## FBXO41, F-box only protein 41 in Homo sapiens

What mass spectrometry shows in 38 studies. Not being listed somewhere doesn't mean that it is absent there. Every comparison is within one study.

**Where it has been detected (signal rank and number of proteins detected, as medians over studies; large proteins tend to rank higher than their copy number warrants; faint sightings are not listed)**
prefrontal cortex; #930 of 8500 (1 study)
CA1 region of hippocampus; #1000 of 5300 (1 study)
entorhinal cortex; #1000 of 4800 (1 study)
perirhinal cortex; #1200 of 4900 (1 study)
hippocampal graft (Homo sapiens with Mus musculus); #1600 of 7600 (1 study)
white matter; #1700 of 6900 (1 study)
germinal vesicle oocytes; #1700 of 6000 (1 study)
2-cell embryo; #1900 of 6100 (1 study)
cerebral cortex; #1900 of 5500 (4 studies, 1500 to 4500)
temporal cortex; #1900 of 4800 (2 studies)
occipital cortex; #1800 of 3800 (1 study)
hippocampus; #1900 of 4200 (3 studies, 1200 to 2500)
iPSC-derived neurons; #2600 of 7600 (2 studies, 2300 to 2900)
premotor cortex; #1800 of 3700 (1 study)
iPSC-derived cortical neurons; #2100 of 4600 (1 study)
high-grade glioma; #2200 of 4600 (1 study)
KCNR cells; #3100 of 8700 (1 study)
temporal lobe; #2100 of 3800 (1 study)
Mast97 cells; #3200 of 8700 (1 study)
brain; #2500 of 5100 (2 studies, 1700 to 3300)
parietal cortex; #2200 of 3700 (1 study)
frontal cortex; #2200 of 3700 (3 studies, 1800 to 2500)
dentate gyrus; #2500 of 4900 (1 study)
skeletal muscle; #2700 of 5100 (1 study)
cortical organoids; #3000 of 6100 (1 study)
MAST109 cells; #3800 of 8700 (1 study)
22Rv1 cells; #4200 of 7300 (1 study)
SEM cells; #5100 of 8100 (1 study)
medulloblastoma; #5000 of 7200 (1 study)

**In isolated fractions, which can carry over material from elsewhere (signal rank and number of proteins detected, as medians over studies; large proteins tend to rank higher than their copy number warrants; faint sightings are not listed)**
cerebral cortex, sarkosyl-insoluble fraction; #310 of 1800 (1 study)
angular gyrus, sarkosyl-insoluble fraction; #660 of 7500 (1 study)
cerebral cortex, synaptoneurosomes; #730 of 5400 (1 study)
frontal cortex, sarkosyl-insoluble fraction; #530 of 2100 (1 study)
brain, sarkosyl-insoluble fraction; #680 of 2500 (1 study)

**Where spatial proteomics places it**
plasma membrane; iNeurons

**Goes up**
cortical organoids (IDMA medium) vs undifferentiated iPSCs — 10-week cortical organoids differentiated from human induced pluripotent stem cells vs human induced pluripotent stem cells (UCLiOO017-A-1 line) — quantified only in IDMA organoid (n=3)
cortical organoids (BrainPhys medium) vs undifferentiated iPSCs — 10-week cortical organoids differentiated from human induced pluripotent stem cells vs human induced pluripotent stem cells (UCLiOO017-A-1 line) — quantified only in BrainPhys organoid (n=3)
Ngn2-induced neurons (18 days) vs hiPSCs — human hiPSC-derived Ngn2-induced neurons vs human hiPSCs — 14x (n=2)
day 1 vs day 0 of neuronal differentiation — H9 human embryonic stem cells differentiating into induced neurons by NGN2 induction — 1.3x (n=2)
day 2 vs day 0 of neuronal differentiation — H9 human embryonic stem cells differentiating into induced neurons by NGN2 induction — 1.4x (n=2)
day 4 vs day 0 of neuronal differentiation — H9 human embryonic stem cells differentiating into induced neurons by NGN2 induction — 1.4x (n=2)
day 6 vs day 0 of neuronal differentiation — H9 human embryonic stem cells differentiating into induced neurons by NGN2 induction — 2x (n=2); this study has 3 more such comparisons
day 14 of neuronal induction vs undifferentiated iPSCs — human iPSC-derived cells carrying doxycycline-inducible NGN2, cultured feeder-free — quantified only in Day 14 neurons (n=3)
JNJ-64619178 plus indisulam (96 h) vs DMSO — human PSN1 pancreatic cancer cells — 1.6x (n=8)

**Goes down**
CTCF degradation by IAA (48 h) vs untreated — human SEM B-cell acute lymphoblastic leukemia cells carrying an auxin-inducible degron on CTCF — 1.3x (n=3)

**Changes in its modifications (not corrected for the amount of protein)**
S478 phosphorylation (Q8TF61): 10% serum (10 min) vs untreated — human BT-474 cells — 13x lower (n=4)